5-nucleotidase (NT5E) in Macaca fascicularis

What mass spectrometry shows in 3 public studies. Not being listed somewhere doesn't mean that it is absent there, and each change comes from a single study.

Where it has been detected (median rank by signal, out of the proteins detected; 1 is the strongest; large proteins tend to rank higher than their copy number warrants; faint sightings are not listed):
sperm [rank 820 of 1500 (1 study)]
liver [rank 1500 of 4300 (1 study)]
spinal cord [rank 1700 of 5200 (1 study)]
cerebral cortex [rank 2200 of 5300 (1 study)]